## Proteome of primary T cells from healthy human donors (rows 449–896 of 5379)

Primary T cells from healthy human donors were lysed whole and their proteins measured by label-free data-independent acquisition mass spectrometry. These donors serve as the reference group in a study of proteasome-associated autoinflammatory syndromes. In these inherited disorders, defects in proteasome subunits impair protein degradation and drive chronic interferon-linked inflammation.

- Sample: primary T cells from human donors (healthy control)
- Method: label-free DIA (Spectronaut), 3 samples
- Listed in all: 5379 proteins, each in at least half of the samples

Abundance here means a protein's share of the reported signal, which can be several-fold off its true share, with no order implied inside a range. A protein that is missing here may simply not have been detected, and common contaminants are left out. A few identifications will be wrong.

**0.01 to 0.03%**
gene_name,accession,name
AARS1,P49588,"Alanine--tRNA ligase, cytoplasmic"
ABCE1,P61221,ATP-binding cassette sub-family E member 1
ACADM,P11310,"Medium-chain specific acyl-CoA dehydrogenase, mitochondrial"
ACAP1,Q15027,"Arf-GAP with coiled-coil, ANK repeat and PH domain-containing protein 1"
ACAT1,P24752,"Acetyl-CoA acetyltransferase, mitochondrial"
ACAT2,Q9BWD1,"Acetyl-CoA acetyltransferase, cytosolic"
ACLY,P53396,ATP-citrate synthase
ACOT7,O00154,Cytosolic acyl coenzyme A thioester hydrolase
ACP1,P24666,Low molecular weight phosphotyrosine protein phosphatase
ADD1,P35611,Alpha-adducin
ADH5,P11766,Alcohol dehydrogenase class-3
AIFM1,O95831,"Apoptosis-inducing factor 1, mitochondrial"
AIP,O00170,AH receptor-interacting protein
AKR1A1,P14550,Aldo-keto reductase family 1 member A1
AKR1B1,P15121,Aldo-keto reductase family 1 member B1
ALDH9A1,P49189,4-trimethylaminobutyraldehyde dehydrogenase
ALMS1,Q8TCU4,Centrosome-associated protein ALMS1
ANXA11,P50995,Annexin A11
ANXA4,P09525,Annexin A4
ANXA7,P20073,Annexin A7
AP1M1,Q9BXS5,AP-1 complex subunit mu-1
AP2B1,P63010,AP-2 complex subunit beta
APEH,P13798,Acylamino-acid-releasing enzyme
APEX1,P27695,DNA repair nuclease/redox regulator APEX1
API5,Q9BZZ5,Apoptosis inhibitor 5
APMAP,Q9HDC9,Adipocyte plasma membrane-associated protein
APOD,P05090,Apolipoprotein D
ARCN1,P48444,Coatomer subunit delta
ARF5,P84085,ADP-ribosylation factor 5
ARF6,P62330,ADP-ribosylation factor 6
ARHGAP1,Q07960,Rho GTPase-activating protein 1
ARHGAP25,P42331,Rho GTPase-activating protein 25
ARHGAP45,Q92619,Rho GTPase-activating protein 45
ARPC5L,Q9BPX5,Actin-related protein 2/3 complex subunit 5-like protein
ATAD3A,Q9NVI7,ATPase family AAA domain-containing protein 3A
ATIC,P31939,Bifunctional purine biosynthesis protein ATIC
ATP1B3,P54709,Sodium/potassium-transporting ATPase subunit beta-3
ATP2A2,P16615,Sarcoplasmic/endoplasmic reticulum calcium ATPase 2
ATP2A3,Q93084,Sarcoplasmic/endoplasmic reticulum calcium ATPase 3
ATP5F1C,P36542,"ATP synthase F(1) complex subunit gamma, mitochondrial"
ATP5MG,O75964,"ATP synthase F(0) complex subunit g, mitochondrial"
ATP5MK,Q96IX5,"ATP synthase F(0) complex subunit k, mitochondrial"
ATP5PF,P18859,"ATP synthase peripheral stalk subunit F6, mitochondrial"
ATP5PO,P48047,"ATP synthase peripheral stalk subunit OSCP, mitochondrial"
ATP6V1A,P38606,V-type proton ATPase catalytic subunit A
ATP6V1B2,P21281,"V-type proton ATPase subunit B, brain isoform"
BACC1,Q8IXM2,BPTF-associated chromatin complex component 1
BCAP31,P51572,B-cell receptor-associated protein 31
BIN1,O00499,Myc box-dependent-interacting protein 1
BIN2,Q9UBW5,Bridging integrator 2
BOLA2,Q9H3K6,BolA-like protein 2
BSG,P35613,Basigin
BUB3,O43684,Mitotic checkpoint protein BUB3
BZW1,Q7L1Q6,eIF5-mimic protein 2
C1QBP,Q07021,"Complement component 1 Q subcomponent-binding protein, mitochondrial"
CAB39,Q9Y376,Calcium-binding protein 39
CACYBP,Q9HB71,Calcyclin-binding protein
CAND1,Q86VP6,Cullin-associated NEDD8-dissociated protein 1
CAPZA2,P47755,F-actin-capping protein subunit alpha-2
CASP3,P42574,Caspase-3
CAST,P20810,Calpastatin
CAT,P04040,Catalase
CBFB,Q13951,Core-binding factor subunit beta
CBR1,P16152,Carbonyl reductase [NADPH] 1
CCAR2,Q8N163,Cell cycle and apoptosis regulator protein 2
CCT7,Q99832,T-complex protein 1 subunit eta
CD3D,P04234,T-cell surface glycoprotein CD3 delta chain
CD3E,P07766,T-cell surface glycoprotein CD3 epsilon chain
CD48,P09326,CD48 antigen
CD53,P19397,Leukocyte surface antigen CD53
CD82,P27701,CD82 antigen
CDK1,P06493,Cyclin-dependent kinase 1
CDV3,Q9UKY7,Protein CDV3 homolog
CHD4,Q14839,Chromodomain-helicase-DNA-binding protein 4
CHMP4B,Q9H444,Charged multivesicular body protein 4b
CLTA,P09496,Clathrin light chain A
CNDP2,Q96KP4,Cytosolic non-specific dipeptidase
COPA,P53621,Coatomer subunit alpha
COPB1,P53618,Coatomer subunit beta
COPB2,P35606,Coatomer subunit beta'
COPG1,Q9Y678,Coatomer subunit gamma-1
COPZ1,P61923,Coatomer subunit zeta-1
CORO7,P57737,Coronin-7
COX5A,P20674,"Cytochrome c oxidase subunit 5A, mitochondrial"
COX6C,P09669,Cytochrome c oxidase subunit 6C
CPOX,P36551,"Oxygen-dependent coproporphyrinogen-III oxidase, mitochondrial"
CPSF6,Q16630,Cleavage and polyadenylation specificity factor subunit 6
CPT1A,P50416,"Carnitine O-palmitoyltransferase 1, liver isoform"
CSE1L,P55060,Exportin-2
CSK,P41240,Tyrosine-protein kinase CSK
CYB5B,O43169,Cytochrome b5 type B
CYFIP2,Q96F07,Cytoplasmic FMR1-interacting protein 2
DAD1,P61803,Dolichyl-diphosphooligosaccharide--protein glycosyltransferase subunit DAD1
DAZAP1,Q96EP5,DAZ-associated protein 1
DCTN2,Q13561,Dynactin subunit 2
DDB1,Q16531,DNA damage-binding protein 1
DDX1,Q92499,ATP-dependent RNA helicase DDX1
DDX21,Q9NR30,Nucleolar RNA helicase 2
DDX42,Q86XP3,ATP-dependent RNA helicase DDX42
DDX6,P26196,Probable ATP-dependent RNA helicase DDX6
DECR1,Q16698,"2,4-dienoyl-CoA reductase [(3E)-enoyl-CoA-producing], mitochondrial"
DEF6,Q9H4E7,Differentially expressed in FDCP 6 homolog
DHX15,O43143,ATP-dependent RNA helicase DHX15
DLD,P09622,"Dihydrolipoyl dehydrogenase, mitochondrial"
DLST,P36957,"Dihydrolipoyllysine-residue succinyltransferase component of 2-oxoglutarate dehydrogenase complex, mitochondrial"
DNAJB11,Q9UBS4,DnaJ homolog subfamily B member 11
DNAJC9,Q8WXX5,DnaJ homolog subfamily C member 9
DOCK2,Q92608,Dedicator of cytokinesis protein 2
DOCK8,Q8NF50,Dedicator of cytokinesis protein 8
DOK2,O60496,Docking protein 2
DPP3,Q9NY33,Dipeptidyl peptidase 3
DPYSL2,Q16555,Dihydropyrimidinase-related protein 2
DSTN,P60981,Destrin
DUT,P33316,"Deoxyuridine 5'-triphosphate nucleotidohydrolase, mitochondrial"
EDF1,O60869,Endothelial differentiation-related factor 1
EHD1,Q9H4M9,EH domain-containing protein 1
EIF2S2,P20042,Eukaryotic translation initiation factor 2 subunit 2
EIF2S3,P41091,Eukaryotic translation initiation factor 2 subunit 3
EIF3A,Q14152,Eukaryotic translation initiation factor 3 subunit A
EIF3B,P55884,Eukaryotic translation initiation factor 3 subunit B
EIF3C,Q99613,Eukaryotic translation initiation factor 3 subunit C
EIF3D,O15371,Eukaryotic translation initiation factor 3 subunit D
EIF3E,P60228,Eukaryotic translation initiation factor 3 subunit E
EIF3G,O75821,Eukaryotic translation initiation factor 3 subunit G
EIF3H,O15372,Eukaryotic translation initiation factor 3 subunit H
EIF3I,Q13347,Eukaryotic translation initiation factor 3 subunit I
EIF3J,O75822,Eukaryotic translation initiation factor 3 subunit J
EIF3L,Q9Y262,Eukaryotic translation initiation factor 3 subunit L
EIF4A2,Q14240,Eukaryotic initiation factor 4A-II
EIF4B,P23588,Eukaryotic translation initiation factor 4B
EIF4G1,Q04637,Eukaryotic translation initiation factor 4 gamma 1
EIF4H,Q15056,Eukaryotic translation initiation factor 4H
EIF6,P56537,Eukaryotic translation initiation factor 6
ELMO1,Q92556,Engulfment and cell motility protein 1
EMD,P50402,Emerin
EML4,Q9HC35,Echinoderm microtubule-associated protein-like 4
ENO2,P09104,Gamma-enolase
ENSA,O43768,Alpha-endosulfine
EOMES,O95936,Eomesodermin homolog
EPRS1,P07814,Bifunctional glutamate/proline--tRNA ligase
ERH,P84090,Enhancer of rudimentary homolog
ERP44,Q9BS26,Endoplasmic reticulum resident protein 44
ESD,P10768,S-formylglutathione hydrolase
ETF1,P62495,Eukaryotic peptide chain release factor subunit 1
ETFA,P13804,"Electron transfer flavoprotein subunit alpha, mitochondrial"
ETFB,P38117,Electron transfer flavoprotein subunit beta
ETHE1,O95571,"Persulfide dioxygenase ETHE1, mitochondrial"
EVI2A,P22794,Protein EVI2A
FABP5,Q01469,Fatty acid-binding protein 5
FAH,P16930,Fumarylacetoacetase
FASN,P49327,Fatty acid synthase
FEN1,P39748,Flap endonuclease 1
FH,P07954,"Fumarate hydratase, mitochondrial"
FKBP3,Q00688,Peptidyl-prolyl cis-trans isomerase FKBP3
FKBP4,Q02790,Peptidyl-prolyl cis-trans isomerase FKBP4
FLII,Q13045,Protein flightless-1 homolog
FMNL1,O95466,Formin-like protein 1
FNBP1,Q96RU3,Formin-binding protein 1
FYN,P06241,Tyrosine-protein kinase Fyn
G3BP1,Q13283,Ras GTPase-activating protein-binding protein 1
GALM,Q96C23,Galactose mutarotase
GARS1,P41250,Glycine--tRNA ligase
GART,P22102,Trifunctional purine biosynthetic protein adenosine-3
GBP1,P32455,Guanylate-binding protein 1
GBP2,P32456,Guanylate-binding protein 2
GDI1,P31150,Rab GDP dissociation inhibitor alpha
GIMAP4,Q9NUV9,GTPase IMAP family member 4
GLIPR2,Q9H4G4,Golgi-associated plant pathogenesis-related protein 1
GLO1,Q04760,Lactoylglutathione lyase
GLRX,P35754,Glutaredoxin-1
GLRX3,O76003,Glutaredoxin-3
GLS,O94925,"Glutaminase kidney isoform, mitochondrial"
GNAS,P63092,Guanine nucleotide-binding protein G(s) subunit alpha isoforms short
GPALPP1,Q8IXQ4,GPALPP motifs-containing protein 1
GRAP2,O75791,GRB2-related adapter protein 2
GRB2,P62993,Growth factor receptor-bound protein 2
GSR,P00390,"Glutathione reductase, mitochondrial"
GZMK,P49863,Granzyme K
H1-2,P16403,Histone H1.2
HADHA,P40939,"Trifunctional enzyme subunit alpha, mitochondrial"
HADHB,P55084,"Trifunctional enzyme subunit beta, mitochondrial"
HARS1,P12081,"Histidine--tRNA ligase, cytoplasmic"
HCFC1,P51610,Host cell factor 1
HEXB,P07686,Beta-hexosaminidase subunit beta
HLA-DQA2,P01906,"HLA class II histocompatibility antigen, DQ alpha 2 chain"
HLA-DQB1,P01920,"HLA class II histocompatibility antigen, DQ beta 1 chain"
HM13,Q8TCT9,Signal peptide peptidase
HMGB3,O15347,High mobility group protein B3
HMGN1,P05114,Non-histone chromosomal protein HMG-14
HNRNPA0,Q13151,Heterogeneous nuclear ribonucleoprotein A0
HNRNPAB,Q99729,Heterogeneous nuclear ribonucleoprotein A/B
HNRNPH3,P31942,Heterogeneous nuclear ribonucleoprotein H3
HNRNPUL1,Q9BUJ2,Heterogeneous nuclear ribonucleoprotein U-like protein 1
HPRT1,P00492,Hypoxanthine-guanine phosphoribosyltransferase
HSD17B10,Q99714,3-hydroxyacyl-CoA dehydrogenase type-2
HSPA4,P34932,Heat shock 70 kDa protein 4
HSPH1,Q92598,Heat shock protein 105 kDa
HYOU1,Q9Y4L1,Hypoxia up-regulated protein 1
IARS1,P41252,"Isoleucine--tRNA ligase, cytoplasmic"
ICAM3,P32942,Intercellular adhesion molecule 3
IDH3A,P50213,"Isocitrate dehydrogenase [NAD] subunit alpha, mitochondrial"
IKZF1,Q13422,DNA-binding protein Ikaros
IL16,Q14005,Pro-interleukin-16
IMMT,Q16891,MICOS complex subunit MIC60
IMPA1,P29218,Inositol monophosphatase 1
IMPDH2,P12268,Inosine-5'-monophosphate dehydrogenase 2
IPO5,O00410,Importin-5
IQGAP2,Q13576,Ras GTPase-activating-like protein IQGAP2
ITGB1,P05556,Integrin beta-1
JPT1,Q9UK76,Jupiter microtubule associated homolog 1
KARS1,Q15046,Lysine--tRNA ligase
LAP3,P28838,Cytosol aminopeptidase
LARS1,Q9P2J5,"Leucine--tRNA ligase, cytoplasmic"
LCK,P06239,Tyrosine-protein kinase Lck
LCP2,Q13094,Lymphocyte cytosolic protein 2
LGALS3,P17931,Galectin-3
LMNB2,Q03252,Lamin-B2
LRPPRC,P42704,"Leucine-rich PPR motif-containing protein, mitochondrial"
LRRC59,Q96AG4,Leucine-rich repeat-containing protein 59
LSM2,Q9Y333,U6 snRNA-associated Sm-like protein LSm2
LTA4H,P09960,Leukotriene A-4 hydrolase
LUC7L,Q9NQ29,Putative RNA-binding protein Luc7-like 1
LUC7L2,Q9Y383,Putative RNA-binding protein Luc7-like 2
LYPLA1,O75608,Acyl-protein thioesterase 1
MAGOH/MAGOHB,P61326,Protein mago nashi homolog
MANF,P55145,Mesencephalic astrocyte-derived neurotrophic factor
MAP2K1,Q02750,Dual specificity mitogen-activated protein kinase kinase 1
MAP4,P27816,Microtubule-associated protein 4
MARK3,P27448,MAP/microtubule affinity-regulating kinase 3
MAT2A,P31153,S-adenosylmethionine synthase isoform type-2
MAT2B,Q9NZL9,Methionine adenosyltransferase 2 subunit beta
MCM2,P49736,DNA replication licensing factor MCM2
MCM3,P25205,DNA replication licensing factor MCM3
MCM4,P33991,DNA replication licensing factor MCM4
MCM5,P33992,DNA replication licensing factor MCM5
MCM6,Q14566,DNA replication licensing factor MCM6
MCM7,P33993,DNA replication licensing factor MCM7
ME2,P23368,"NAD-dependent malic enzyme, mitochondrial"
MESD,Q14696,LRP chaperone MESD
MKI67,P46013,Proliferation marker protein Ki-67
MTA2,O94776,Metastasis-associated protein MTA2
MTDH,Q86UE4,Protein LYRIC
MTPN,P58546,Myotrophin
MYDGF,Q969H8,Myeloid-derived growth factor
MYO1F,O00160,Unconventional myosin-If
NAMPT,P43490,Nicotinamide phosphoribosyltransferase
NANS,Q9NR45,N-acetylneuraminate-9-phosphate synthase
NAP1L1,P55209,Nucleosome assembly protein 1-like 1
NAPA,P54920,Alpha-soluble NSF attachment protein
NARS1,O43776,"Asparagine--tRNA ligase, cytoplasmic"
NDUFS3,O75489,"NADH dehydrogenase [ubiquinone] iron-sulfur protein 3, mitochondrial"
NIBAN1,Q9BZQ8,Protein Niban 1
NME1,P15531,Nucleoside diphosphate kinase A
NNT,Q13423,"NAD(P) transhydrogenase, mitochondrial"
NOP56,O00567,Nucleolar protein 56
NOP58,Q9Y2X3,Nucleolar protein 58
NPEPPS,P55786,Puromycin-sensitive aminopeptidase
NUCKS1,Q9H1E3,Nuclear ubiquitous casein and cyclin-dependent kinase substrate 1
NUDT21,O43809,Cleavage and polyadenylation specificity factor subunit 5
NUDT5,Q9UKK9,ADP-sugar pyrophosphatase
NUMA1,Q14980,Nuclear mitotic apparatus protein 1
NUP210,Q8TEM1,Nuclear pore membrane glycoprotein 210
OGDH,Q02218,2-oxoglutarate dehydrogenase complex component E1
OLA1,Q9NTK5,Obg-like ATPase 1
OTUB1,Q96FW1,Ubiquitin thioesterase OTUB1
OXCT1,P55809,"Succinyl-CoA:3-ketoacid coenzyme A transferase 1, mitochondrial"
OXSR1,O95747,Serine/threonine-protein kinase OSR1
PABPN1,Q86U42,Polyadenylate-binding protein 2
PAFAH1B1,P43034,Platelet-activating factor acetylhydrolase IB subunit beta
PAK2,Q13177,Serine/threonine-protein kinase PAK 2
PCNP,Q8WW12,PEST proteolytic signal-containing nuclear protein
PDAP1,Q13442,28 kDa heat- and acid-stable phosphoprotein
PDCD10,Q9BUL8,Programmed cell death protein 10
PDCD4,Q53EL6,Programmed cell death protein 4
PDCD6IP,Q8WUM4,Programmed cell death 6-interacting protein
PDHA1,P08559,"Pyruvate dehydrogenase E1 component subunit alpha, somatic form, mitochondrial"
PDHB,P11177,"Pyruvate dehydrogenase E1 component subunit beta, mitochondrial"
PFKL,P17858,"ATP-dependent 6-phosphofructokinase, liver type"
PFKP,Q01813,"ATP-dependent 6-phosphofructokinase, platelet type"
PGD,P52209,"6-phosphogluconate dehydrogenase, decarboxylating"
PGM1,P36871,Phosphoglucomutase-1
PHGDH,O43175,D-3-phosphoglycerate dehydrogenase
PIP4K2A,P48426,Phosphatidylinositol 5-phosphate 4-kinase type-2 alpha
PLAA,Q9Y263,Phospholipase A-2-activating protein
PPA1,Q15181,Inorganic pyrophosphatase
PPP1CB,P62140,Serine/threonine-protein phosphatase PP1-beta catalytic subunit
PPP2CA,P67775,Serine/threonine-protein phosphatase 2A catalytic subunit alpha isoform
PRF1,P14222,Perforin-1
PRKAR1A,P10644,cAMP-dependent protein kinase type I-alpha regulatory subunit
PRKDC,P78527,DNA-dependent protein kinase catalytic subunit
PRMT1,Q99873,Protein arginine N-methyltransferase 1
PRPF19,Q9UMS4,Pre-mRNA-processing factor 19
PSIP1,O75475,PC4 and SFRS1-interacting protein
PSMA2,P25787,Proteasome subunit alpha type-2
PSMB10,P40306,Proteasome subunit beta type-10
PSMB2,P49721,Proteasome subunit beta type-2
PSMB3,P49720,Proteasome subunit beta type-3
PSMB4,P28070,Proteasome subunit beta type-4
PSMC1,P62191,26S proteasome regulatory subunit 4
PSMC2,P35998,26S proteasome regulatory subunit 7
PSMC3,P17980,26S proteasome regulatory subunit 6A
PSMC5,P62195,26S proteasome regulatory subunit 8
PSMC6,P62333,26S proteasome regulatory subunit 10B
PSMD1,Q99460,26S proteasome non-ATPase regulatory subunit 1
PSMD11,O00231,26S proteasome non-ATPase regulatory subunit 11
PSMD12,O00232,26S proteasome non-ATPase regulatory subunit 12
PSMD13,Q9UNM6,26S proteasome non-ATPase regulatory subunit 13
PSMD14,O00487,26S proteasome non-ATPase regulatory subunit 14
PSMD2,Q13200,26S proteasome non-ATPase regulatory subunit 2
PSMD3,O43242,26S proteasome non-ATPase regulatory subunit 3
PSMD4,P55036,26S proteasome non-ATPase regulatory subunit 4
PSMD6,Q15008,26S proteasome non-ATPase regulatory subunit 6
PSMD8,P48556,26S proteasome non-ATPase regulatory subunit 8
PSPC1,Q8WXF1,Paraspeckle component 1
PTGES3,Q15185,Prostaglandin E synthase 3
PTPN1,P18031,Tyrosine-protein phosphatase non-receptor type 1
PUF60,Q9UHX1,Poly(U)-binding-splicing factor PUF60
PYCARD,Q9ULZ3,Apoptosis-associated speck-like protein containing a CARD
PYM1,Q9BRP8,Partner of Y14 and mago
RAB10,P61026,Ras-related protein Rab-10
RAB14,P61106,Ras-related protein Rab-14
RAB1B,Q9H0U4,Ras-related protein Rab-1B
RAB5C,P51148,Ras-related protein Rab-5C
RAB7A,P51149,Ras-related protein Rab-7a
RANBP2,P49792,E3 SUMO-protein ligase RanBP2
RANBP3,Q9H6Z4,Ran-binding protein 3
RAP1A,P62834,Ras-related protein Rap-1A
RAP2B,P61225,Ras-related protein Rap-2b
RASAL3,Q86YV0,RAS protein activator like-3
RB1,P06400,Retinoblastoma-associated protein
RBBP4,Q09028,Histone-binding protein RBBP4
RBBP7,Q16576,Histone-binding protein RBBP7
RBM14,Q96PK6,RNA-binding protein 14
RBM39,Q14498,RNA-binding protein 39
RCC1,P18754,Regulator of chromosome condensation
RCC2,Q9P258,Protein RCC2
RCSD1,Q6JBY9,CapZ-interacting protein
REEP5,Q00765,Receptor expression-enhancing protein 5
RHOG,P84095,Rho-related GTP-binding protein RhoG
RNF213,Q63HN8,E3 ubiquitin-protein ligase RNF213
RNH1,P13489,Ribonuclease inhibitor
RPL10A,P62906,Large ribosomal subunit protein uL1
RPL12,P30050,Large ribosomal subunit protein uL11
RPL18A,Q02543,Large ribosomal subunit protein eL20
RPL19,P84098,Large ribosomal subunit protein eL19
RPL21,P46778,Large ribosomal subunit protein eL21
RPL23,P62829,Large ribosomal subunit protein uL14
RPL32,P62910,Large ribosomal subunit protein eL32
RPL36,Q9Y3U8,Large ribosomal subunit protein eL36
RPLP1,P05386,Large ribosomal subunit protein P1
RPS26,P62854,Small ribosomal subunit protein eS26
RPS27L,Q71UM5,Ribosomal protein eS27-like
RPS6KA3,P51812,Ribosomal protein S6 kinase alpha-3
RTCB,Q9Y3I0,RNA-splicing ligase RtcB homolog
RTN4,Q9NQC3,Reticulon-4
RUVBL1,Q9Y265,RuvB-like 1
RUVBL2,Q9Y230,RuvB-like 2
SACM1L,Q9NTJ5,Phosphatidylinositol-3-phosphatase SAC1
SAR1A,Q9NR31,Small COPII coat GTPase SAR1A
SCP2,P22307,Sterol carrier protein 2
SEC22B,O75396,Vesicle-trafficking protein SEC22b
SEC61A1,P61619,Protein transport protein Sec61 subunit alpha isoform 1
SEPTIN1,Q8WYJ6,Septin-1
SEPTIN2,Q15019,Septin-2
SEPTIN6,Q14141,Septin-6
SERPINB9,P50453,Serpin B9
SF1,Q15637,Splicing factor 1
SF3A1,Q15459,Splicing factor 3A subunit 1
SF3A2,Q15428,Splicing factor 3A subunit 2
SF3A3,Q12874,Splicing factor 3A subunit 3
SF3B1,O75533,Splicing factor 3B subunit 1
SF3B3,Q15393,Splicing factor 3B subunit 3
SF3B6,Q9Y3B4,Splicing factor 3B subunit 6
SH3BGRL,O75368,Adapter SH3BGRL
SH3BP1,Q9Y3L3,SH3 domain-binding protein 1
SIT1,Q9Y3P8,Signaling threshold-regulating transmembrane adapter 1
SKP1,P63208,S-phase kinase-associated protein 1
SLC25A20,O43772,Mitochondrial carnitine/acylcarnitine carrier protein
SLC2A3,P11169,"Solute carrier family 2, facilitated glucose transporter member 3"
SLC3A2,P08195,Amino acid transporter heavy chain SLC3A2
SMARCA5,O60264,SWI/SNF-related matrix-associated actin-dependent regulator of chromatin subfamily A member 5
SNRNP200,O75643,U5 small nuclear ribonucleoprotein 200 kDa helicase
SNRPA,P09012,U1 small nuclear ribonucleoprotein A
SNRPA1,P09661,U2 small nuclear ribonucleoprotein A'
SNRPB,P14678,Small nuclear ribonucleoprotein-associated proteins B and B'
SNRPD1,P62314,Small nuclear ribonucleoprotein Sm D1
SNRPE,P62304,Small nuclear ribonucleoprotein E
SNW1,Q13573,SNW domain-containing protein 1
SPN,P16150,Leukosialin
SPTAN1,Q13813,"Spectrin alpha chain, non-erythrocytic 1"
SRP14,P37108,Signal recognition particle 14 kDa protein
SRP9,P49458,Signal recognition particle 9 kDa protein
SRRT,Q9BXP5,Serrate RNA effector molecule homolog
SRSF6,Q13247,Serine/arginine-rich splicing factor 6
SSB,P05455,Lupus La protein
SSBP1,Q04837,"Single-stranded DNA-binding protein, mitochondrial"
SSR1,P43307,Translocon-associated protein subunit alpha
SSR4,P51571,Translocon-associated protein subunit delta
SSRP1,Q08945,FACT complex subunit SSRP1
STK10,O94804,Serine/threonine-protein kinase 10
STOML2,Q9UJZ1,"Stomatin-like protein 2, mitochondrial"
STT3A,P46977,Dolichyl-diphosphooligosaccharide--protein glycosyltransferase subunit STT3A
SUMO1,P63165,Small ubiquitin-related modifier 1
SUN2,Q9UH99,SUN domain-containing protein 2
SUPT16H,Q9Y5B9,FACT complex subunit SPT16
SURF4,O15260,Surfeit locus protein 4
TAP2,Q03519,Antigen peptide transporter 2
TAPBP,O15533,Tapasin
TARDBP,Q13148,TAR DNA-binding protein 43
TARS1,P26639,"Threonine--tRNA ligase 1, cytoplasmic"
TBC1D10C,Q8IV04,Carabin
TBCA,O75347,Tubulin-specific chaperone A
TBCB,Q99426,Tubulin-folding cofactor B
TCEA1,P23193,Transcription elongation factor A protein 1
TECR,Q9NZ01,Very-long-chain enoyl-CoA reductase
TES,Q9UGI8,Testin
THRAP3,Q9Y2W1,Thyroid hormone receptor-associated protein 3
TMED10,P49755,Transmembrane emp24 domain-containing protein 10
TMED9,Q9BVK6,Transmembrane emp24 domain-containing protein 9
TMOD3,Q9NYL9,Tropomodulin-3
TMX1,Q9H3N1,Thioredoxin-related transmembrane protein 1
TNPO1,Q92973,Transportin-1
TOP1,P11387,DNA topoisomerase 1
TOR1AIP1,Q5JTV8,Torsin-1A-interacting protein 1
TPP1,O14773,Tripeptidyl-peptidase 1
TPT1,P13693,Translationally-controlled tumor protein
TRAPPC11,Q7Z392,Trafficking protein particle complex subunit 11
TWF2,Q6IBS0,Twinfilin-2
TXNL1,O43396,Thioredoxin-like protein 1
U2AF2,P26368,Splicing factor U2AF 65 kDa subunit
UBA2,Q9UBT2,SUMO-activating enzyme subunit 2
UBE2K,P61086,Ubiquitin-conjugating enzyme E2 K
UBE2V2,Q15819,Ubiquitin-conjugating enzyme E2 variant 2
UGGT1,Q9NYU2,UDP-glucose:glycoprotein glucosyltransferase 1
UGP2,Q16851,UTP--glucose-1-phosphate uridylyltransferase
UQCRFS1,P47985,"Cytochrome b-c1 complex subunit Rieske, mitochondrial"
USP14,P54578,Ubiquitin carboxyl-terminal hydrolase 14
USP5,P45974,Ubiquitin carboxyl-terminal hydrolase 5
VAPA,Q9P0L0,Vesicle-associated membrane protein-associated protein A
VARS1,P26640,Valine--tRNA ligase
VCL,P18206,Vinculin
VPS35,Q96QK1,Vacuolar protein sorting-associated protein 35
WARS1,P23381,"Tryptophan--tRNA ligase, cytoplasmic"
XPO1,O14980,Exportin-1
ZAP70,P43403,Tyrosine-protein kinase ZAP-70
ZC3H13,Q5T200,Zinc finger CCCH domain-containing protein 13
ZC3HAV1,Q7Z2W4,Zinc finger CCCH-type antiviral protein 1
ZNF207,O43670,BUB3-interacting and GLEBS motif-containing protein ZNF207